Proteins in the culture supernatant of human granulosa cells (solvent control)

Granulosa cells from patients undergoing assisted reproduction were cultured, and the medium was collected after 24 hours with only ethanol solvent added. The medium was concentrated over a 10 kDa filter before digestion, so the list covers secreted proteins and others released into the medium.

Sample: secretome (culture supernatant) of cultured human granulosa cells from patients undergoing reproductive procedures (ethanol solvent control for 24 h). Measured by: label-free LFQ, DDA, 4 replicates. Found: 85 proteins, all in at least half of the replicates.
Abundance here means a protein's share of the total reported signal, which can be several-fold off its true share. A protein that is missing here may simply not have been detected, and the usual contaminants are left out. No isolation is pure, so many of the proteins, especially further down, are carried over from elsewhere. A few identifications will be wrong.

APOE Apolipoprotein E [21%, known location: secreted and extracellular space]
TMSB10 Thymosin beta-10 [15%, known location: cytoplasm and cytoskeleton]
TMSB4X Thymosin beta-4 [9.6%, known location: cytoplasm and cytoskeleton]
IGFBP5 Insulin-like growth factor-binding protein 5 [6.5%, known location: secreted and cytoplasm]
VIM Vimentin [4.7%, known location: cytoplasm and cytoskeleton]
CFL1 Cofilin-1 [4%, known location: nucleus and cytoplasm]
ACTG1/ACTB Actin, cytoplasmic 2 [3.7%, known location: cytoplasm and cytoskeleton]
GAPDH Glyceraldehyde-3-phosphate dehydrogenase [3.3%, known location: cytoplasm and cytosol]
ENO1 Alpha-enolase [2.4%, known location: cytoplasm and cell membrane]
YWHAZ 14-3-3 protein zeta/delta [1.9%, seen in 3 of 4, known location: cytoplasm and melanosome]
H1-2 Histone H1.2 [1.6%, seen in 3 of 4, known location: nucleus and chromosome]
HNRNPA1 Heterogeneous nuclear ribonucleoprotein A1 [1.5%, known location: nucleus and cytoplasm]
PTMA Prothymosin alpha [1.5%, known location: nucleus]
H1-5 Histone H1.5 [1.3%, seen in 3 of 4, known location: nucleus and chromosome]
SPP1 Osteopontin [1.2%, known location: secreted]
VCP Transitional endoplasmic reticulum ATPase [1%, known location: cytoplasm and cytosol]
PPIA Peptidyl-prolyl cis-trans isomerase A [1%, known location: cytoplasm and secreted]
HNRNPC Heterogeneous nuclear ribonucleoproteins C1/C2 [0.93%, seen in 3 of 4, known location: nucleus]
H1-4 Histone H1.4 [0.8%, seen in 3 of 4, known location: nucleus and chromosome]
EEF1A1/EEF1A1P5 Elongation factor 1-alpha 1 [0.73%, seen in 3 of 4, known location: cytoplasm and nucleus]
HSPA8 Heat shock cognate 71 kDa protein [0.7%, known location: cytoplasm and melanosome]
YWHAB 14-3-3 protein beta/alpha [0.67%, known location: cytoplasm and melanosome]
PGK1 Phosphoglycerate kinase 1 [0.66%, known location: cytoplasm and cytosol]
HNRNPA2B1 Heterogeneous nuclear ribonucleoproteins A2/B1 [0.62%, known location: nucleus and nucleoplasm]
LDHA L-lactate dehydrogenase A chain [0.61%, known location: cytoplasm]
ALDOA Fructose-bisphosphate aldolase A [0.56%, known location: cytoplasm and myofibril]
HNRNPK Heterogeneous nuclear ribonucleoprotein K [0.53%, known location: cytoplasm and nucleus]
MAP4 Microtubule-associated protein 4 [0.52%, known location: cytoplasm and cytoskeleton]
TAGLN2 Transgelin-2 [0.5%, seen in 3 of 4]
STIP1 Stress-induced-phosphoprotein 1 [0.47%, seen in 3 of 4, known location: cytoplasm and nucleus]
SH3BGRL3 SH3 domain-binding glutamic acid-rich-like protein 3 [0.45%, known location: cytoplasm and cytosol]
RPS19 Small ribosomal subunit protein eS19 [0.44%, seen in 3 of 4, known location: cytoplasm and nucleus]
HNRNPA3 Heterogeneous nuclear ribonucleoprotein A3 [0.39%, known location: nucleus]
TPI1 Triosephosphate isomerase [0.39%, known location: cytoplasm]
HSPE1 10 kDa heat shock protein, mitochondrial [0.38%, seen in 3 of 4, known location: mitochondrion]
LMNA Prelamin-A/C [0.36%, seen in 3 of 4, known location: nucleus and nucleoplasm]
KHDRBS1 KH domain-containing, RNA-binding, signal transduction-associated protein 1 [0.36%, known location: nucleus and cytoplasm]
LDHB L-lactate dehydrogenase B chain [0.35%, seen in 3 of 4, known location: cytoplasm and mitochondrion]
MYH9 Myosin-9 [0.34%, seen in 3 of 4, known location: cytoplasm and cytoskeleton]
PFN1 Profilin-1 [0.34%, seen in 3 of 4, known location: cytoplasm and cytoskeleton]
IGFBP2 Insulin-like growth factor-binding protein 2 [0.31%, known location: secreted]
NUCB1 Nucleobindin-1 [0.3%, known location: Golgi and cytoplasm]
TLN1 Talin-1 [0.29%, known location: cell projection and ruffle membrane]
RPS14 Small ribosomal subunit protein uS11 [0.28%, known location: cytoplasm and nucleus]
PAICS Bifunctional phosphoribosylaminoimidazole carboxylase/phosphoribosylaminoimidazole succinocarboxamide synthetase [0.26%]
H2BC14/H2BC15/H2BC21/… Histone H2B type 1-M [0.25%, seen in 3 of 4, known location: nucleus and chromosome]
RPL13 Large ribosomal subunit protein eL13 [0.24%, known location: cytoplasm]
PKM Pyruvate kinase PKM [0.21%, seen in 2 of 4, known location: cytoplasm and nucleus]
PA2G4 Proliferation-associated protein 2G4 [0.21%, known location: cytoplasm and nucleus]
IGFBP7 Insulin-like growth factor-binding protein 7 [0.21%, seen in 2 of 4, known location: secreted]
EPB41L2 Band 4.1-like protein 2 [0.2%, seen in 3 of 4, known location: cytoplasm and cytoskeleton]
ADM Pro-adrenomedullin [0.2%, seen in 3 of 4, known location: secreted]
HNRNPM Heterogeneous nuclear ribonucleoprotein M [0.2%, seen in 3 of 4, known location: nucleus and nucleolus]
RPL31 Large ribosomal subunit protein eL31 [0.19%, known location: cytoplasm]
GSN Gelsolin [0.19%, known location: cytoplasm and cytoskeleton]
STMN1 Stathmin [0.17%, seen in 3 of 4, known location: cytoplasm and cytoskeleton]
BASP1 Brain acid soluble protein 1 [0.16%, seen in 2 of 4, known location: cell membrane and cell projection]
RPS11 Small ribosomal subunit protein uS17 [0.15%, seen in 3 of 4, known location: cytoplasm and nucleus]
RPS21 Small ribosomal subunit protein eS21 [0.15%, seen in 2 of 4, known location: cytoplasm and cytosol]
HNRNPA0 Heterogeneous nuclear ribonucleoprotein A0 [0.15%, seen in 3 of 4, known location: nucleus]
PTMS Parathymosin [0.15%, seen in 2 of 4]
EZR Ezrin [0.14%, seen in 3 of 4, known location: apical cell membrane and cell projection]
H2AC14/H2AC12/H2AJ/… Histone H2A type 1-J [0.13%, seen in 2 of 4, known location: nucleus and chromosome]
TMA7 Translation machinery-associated protein 7 [0.12%, seen in 3 of 4]
HNRNPU Heterogeneous nuclear ribonucleoprotein U [0.12%, seen in 3 of 4, known location: nucleus and chromosome]
TUBB1 Tubulin beta-1 chain [0.12%, seen in 2 of 4, known location: cytoplasm and cytoskeleton]
RPL7A Large ribosomal subunit protein eL8 [0.11%, seen in 2 of 4, known location: cytoplasm]
RDX Radixin [0.1%, seen in 2 of 4, known location: cell membrane and cytoplasm]
RPS12 Small ribosomal subunit protein eS12 [0.093%, seen in 2 of 4, known location: cytoplasm and nucleus]
TPM4 Tropomyosin alpha-4 chain [0.093%, seen in 2 of 4, known location: cytoplasm and cytoskeleton]
FN1 Fibronectin [0.089%, seen in 2 of 4, known location: secreted and extracellular space]
CLIC1 Chloride intracellular channel protein 1 [0.079%, seen in 2 of 4, known location: nucleus and cytoplasm]
PDLIM5 PDZ and LIM domain protein 5 [0.072%, seen in 2 of 4, known location: postsynaptic density and presynapse]
HSPA5 Endoplasmic reticulum chaperone BiP [0.067%, seen in 2 of 4, known location: endoplasmic reticulum and melanosome]
CAP1 Adenylyl cyclase-associated protein 1 [0.063%, seen in 2 of 4, known location: cell membrane]
P4HB Protein disulfide-isomerase [0.061%, seen in 2 of 4, known location: endoplasmic reticulum and melanosome]
ENSA Alpha-endosulfine [0.06%, seen in 2 of 4, known location: cytoplasm]
SEC61B Protein transport protein Sec61 subunit beta [0.059%, seen in 2 of 4, known location: endoplasmic reticulum]
H4C1 Histone H4 [0.055%, seen in 2 of 4, known location: nucleus and chromosome]
H1-0 Histone H1.0 [0.053%, seen in 2 of 4, known location: nucleus and chromosome]
TRA2B Transformer-2 protein homolog beta [0.045%, seen in 2 of 4, known location: nucleus]
EEF2 Elongation factor 2 [0.035%, seen in 2 of 4, known location: cytoplasm and nucleus]
ATP6V1G2/ATP6V1G1 V-type proton ATPase subunit G 2 [0.034%, seen in 2 of 4, known location: melanosome and cytoplasmic vesicle]
CLU Clusterin [0.03%, seen in 2 of 4, known location: secreted and cytoplasm]
TUBB/TUBB2B/TUBB2A/… Tubulin beta chain [0.028%, seen in 2 of 4, known location: cytoplasm and cytoskeleton]

Secreted proteins such as apolipoprotein E, IGFBP5, IGFBP2, IGFBP7 and osteopontin appear. Many abundant intracellular proteins (thymosins, cofilin, glycolytic enzymes, histones, hnRNPs) are also present, which most likely reflects release from damaged or dying cells rather than active secretion.